Ceramide kinase (Cerk) in Mus musculus [Q8K4Q7]

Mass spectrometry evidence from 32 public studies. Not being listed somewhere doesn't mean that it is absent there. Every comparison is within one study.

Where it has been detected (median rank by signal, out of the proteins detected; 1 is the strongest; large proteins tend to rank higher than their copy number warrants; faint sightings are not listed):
• gonadal white adipocytes | #2200 of 7600 (1 study)
• lens fiber cells | #1600 of 2300 (1 study)
• bone marrow-derived macrophages | #2900 of 5700 (4 studies, 2200 to 5500)
• induced regulatory T cells | #2400 of 3800 (1 study)
• small intestine epithelium | #3100 of 4900 (1 study)
• cerebellum | #3600 of 6500 (2 studies, 2800 to 4300)
• immortalized bone marrow-derived macrophages | #3600 of 6300 (1 study)
• thalamus | #4500 of 8800 (1 study)
• testis | #4600 of 8600 (1 study)
• cultured microglia | #4300 of 7000 (1 study)
• subcutaneous white adipose tissue | #4100 of 6100 (1 study)
• RAW264.7 cells | #4100 of 6200 (1 study)
• striatum | #5200 of 8300 (2 studies, 4900 to 5400)
• dorsal root ganglion | #5300 of 8800 (2 studies, 5200 to 5500)
• IMG microglial cells | #4900 of 7300 (1 study)
• retina | #5000 of 7500 (2 studies, 4700 to 5300)
• brain | #5800 of 9700 (2 studies, 5400 to 6200)
• spinal cord macrophages | #5400 of 8400 (1 study)
• thymus | #5500 of 8000 (1 study)
• lung | #6500 of 9700 (1 study)
• liver | #7000 of 11000 (1 study)

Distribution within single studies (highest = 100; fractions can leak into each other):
• cerebellum 100, hippocampus 29, cerebral cortex 22

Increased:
• splenic CD23+ B cells from mice, purified and stimulated in vitro | TLR9 ligand added vs none, in wild-type B cells stimulated with anti-IgM and anti-CD40 | 1.6× (n=4)
• splenic CD23+ B cells from mice, purified and stimulated in vitro | TLR9 ligand added vs none, in Rock1 knockout B cells stimulated with anti-IgM and anti-CD40 | 1.6× (n=4)
• cytoplasmic fraction of bone marrow cells from INR leukemic mice co-cultured with bone marrow endothelial cells | Compound 27 Elovl1 inhibitor (5 days) vs vehicle | 1.6× (n=3)
• membrane fraction of bone marrow cells from INR leukemic mice co-cultured with bone marrow endothelial cells | Compound 27 Elovl1 inhibitor (7 days) vs vehicle | 1.8× (n=3)
• cultured primary mouse mast cells | IgE and IL-4 vs untreated | 2× (n=4)

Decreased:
• primary B cells from mouse lymph nodes, activated in culture | LPS + IL-4 stimulation vs naive | quantified only in naive (n=3)
• primary B cells from mouse lymph nodes | activated vs naive | quantified only in Naive (n=3)
• CD19+ B cells sorted from lymph nodes of adult C57BL/6 mice | LPS and IL-4 (24 h) vs naive | 3.4× (n=3)
• B cells purified from lymph nodes of adult C57BL/6 mice | anti-IgM (40 h) vs naive | quantified only in naive (n=3)
• bone marrow-derived macrophages differentiated in vitro with M-CSF from C57BL/6J mice | LPS (10 ng/ml, 24 h) vs untreated | 1.5× (n=4)
• immortalized adult-derived mouse microglial (IMG) cells | LPS (24 h) vs untreated, in wild type cells | 1.6× (n=3)
• immortalized adult-derived mouse microglial (IMG) cells | LPS (24 h) vs untreated, in Kdm5b knockout cells | 1.6× (n=3)
• cultured primary mouse mast cells | IgE and IL-33 vs untreated | 2.7× (n=4)